# ZMAT2, Zinc finger matrin-type 2 in Chlorocebus sabaeus

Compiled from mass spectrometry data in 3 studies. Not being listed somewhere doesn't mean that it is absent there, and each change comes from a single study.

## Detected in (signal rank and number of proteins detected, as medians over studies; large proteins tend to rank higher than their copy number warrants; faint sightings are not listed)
  Vero E6 cells	no. 890 of 5100 (2 studies, 130 to 1600)
  Vero E6 cells (Chlorocebus sabaeus with Severe acute respiratory syndrome coronavirus 2)	no. 1200 of 5200 (2 studies, 260 to 2100)
  COS-7 cells	no. 3800 of 7900 (1 study)